**Oryza sativa Os06g0111400 (Os06g0111400 protein)**

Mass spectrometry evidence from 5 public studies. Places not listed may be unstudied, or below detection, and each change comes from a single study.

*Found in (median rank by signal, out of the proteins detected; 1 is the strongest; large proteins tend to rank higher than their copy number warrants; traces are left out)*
leaf [rank 2200 of 7500 (3 studies, 2000 to 4200)]
shoot (Oryza sativa with Rhizoctonia solani) [rank 2600 of 4300 (1 study)]
shoot [rank 2800 of 4300 (1 study)]
seed [rank 3900 of 6000 (1 study)]

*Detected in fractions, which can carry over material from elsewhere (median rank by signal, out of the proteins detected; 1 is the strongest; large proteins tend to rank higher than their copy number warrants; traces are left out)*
leaf sheath, plasma membrane [rank 300 of 1900 (1 study)]
leaf, plasma membrane [rank 510 of 2000 (1 study)]
shoot, extracellular vesicles (Oryza sativa with Rhizoctonia solani) [rank 680 of 3300 (1 study)]
shoot, extracellular vesicles [rank 740 of 3900 (1 study)]

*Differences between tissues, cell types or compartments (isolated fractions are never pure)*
seed vs leaf [Oryza sativa]: 2.9× lower (n=3)